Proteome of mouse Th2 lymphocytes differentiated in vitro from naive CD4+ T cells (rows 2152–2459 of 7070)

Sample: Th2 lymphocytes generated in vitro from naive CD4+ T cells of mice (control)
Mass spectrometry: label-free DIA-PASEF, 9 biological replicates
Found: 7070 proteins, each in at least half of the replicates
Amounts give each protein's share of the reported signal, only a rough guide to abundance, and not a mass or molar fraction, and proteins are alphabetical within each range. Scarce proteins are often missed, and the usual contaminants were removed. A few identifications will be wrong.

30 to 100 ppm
Abraxas2
Acap2
Acsf2
Acsl3
Ada
Adam10
Add1
Adi1
Adrm1b
Agap2
Akr7a2
Alad
Amdhd2
Anapc5
Anapc7
Ap3d1
Apmap
Armc8
Arrb2
Atg7
Atp5f1e
Atp5mpl
Atp6v1h
Bpnt1
Brox
Camk4
Cand2
Cc2d1b
Ccdc22
Cd3d
Cd3g
Cd47
Cd82
Cdc16
Cdc40
Cenpe
Chd2
Chmp2a
Clk3
Cnbp
Cnot10
Cog3
Cog5
Colgalt1
Coro2a
Cpsf7
Cpt1a
Crebbp
Creld2
Crkl
Ctc1
Ctdspl2
Cul5
Dbr1
Dcaf8
Ddrgk1
Ddx41
Ddx47
Ddx54
Dhx37
Dhx8
Dlst
Dmap1
Dpf2
Dtymk
Dynlrb1
Ebp
Eef1b
Ehd4
Eif2d
Eif3k
Eipr1
Elf1
Ell
Elp1
Emc2
Ep400
Ephx1
Eppk1
Ermp1
Ero1b
Etfdh
Exoc2
Exosc2
Fam114a2
Fcho1
Fhl3
Fnbp4
Foxk2
Fxr2
Gbe1
Gbp9
Gemin4
Gimap1
Glmn
Glul
Glyr1
Gmfg
Gmpr2
Gnas
Gne
Gnl2
Golga4
Golga5
Gpd1l
Gprin3
Gsk3a
Gtf3c4
Gtse1
Gyg1
H2-Q10
Haus6
Hck
Hdac3
Hdac6
Heatr5b
Hectd3
Hip1
Hip1r
Htatsf1
Igbp1
Ints11
IntS13
Ipo4
Irf3
Isoc1
Ist1
Isy1
Iws1
Keap1
Kif20a
Kif20b
Klhdc4
Kmt2b
Kmt2d
Kpna1
Lancl1
Larp4
Lzic
Mad2l1
Magt1
Map2k3
Mat2b
Mcm3ap
Med12
Mepce
Mgat1
Mob1a
Morc3
Mre11
Mrpl1
Mrpl22
Mrpl3
Mrpl46
Mrps27
Mrps31
Msto1
Mtco2
Mtnd4
Myl1
Nbn
Ncapd3
Ncstn
Ndufa13
Ndufb3
Ngly1
Nhlrc2
Nipsnap2
Nle1
Nol9
Nop16
Npm3
Nubp1
Nudcd3
Nufip2
Nup37
Orc1
Pabpn1
Pacs1
Pafah1b3
Paox
Parg
Parn
Pbdc1
Pcid2
Pcm1
Pdap1
Pdcd6
Pelo
Pfdn6
Pgam5
Pgs1
Phip
Pigk
Pip4k2a
Pip4k2b
Plcl2
Plekho2
Pmvk
Pold2
Polr2e
Pop1
Ppig
Ppm1a
Ppp2r5a
Ppp3ca
Ppp4r3a
Ppt1
Preb
Prkaa1
Prkag1
Pros1
Prpf38a
Psd4
Psmb7
Psmg2
Pus1
Pwp1
Pwp2
Pxn
Pycr1
Q3TQI7 – Splicing factor C9orf78 homolog
Rab21
Rab6b
Rabep2
Rabgap1
Rars2
Rbm17
Rbm19
Rbm22
Rbm4b
Rexo2
Rftn1
Riok1
Rngtt
Rpl7l1
Rpp30
Rprd2
Rps19bp1
Rsf1
Samm50
Scrib
Sdad1
Sdf2l1
Sdhc
Sec13
Sec63
Septin8
Sh3gl1
Sh3glb2
Slc35a4
Smarcb1
Smarcd1
Smc6
Snx3
Spn
Sptbn2
Srbd1
Srcap
Srgap2
Srm
Srp9
Ssu72
St3gal1
Stat6
Stk38
Sucla2
Tbc1d10c
Tbc1d9b
Tbca
Tex2
Thoc5
Thoc6
Thumpd3
Thyn1
Tle3
Tm9sf2
Tm9sf4
Tnpo2
Tomm40
Tram1
Trmt1
Trpm6
Tubg1
Tubgcp2
Twf1
Txndc12
Ugp2
Urb2
Urod
Ush1c
Usp4
Usp9y
Utrn
Vat1
Vdac3
Vwa8
Wbp2
Wdr48
Wtap
Xrcc1
Yars2
Zc3h4
Zcchc8
Zfp36l2
Zmpste24
Zpr1
Zw10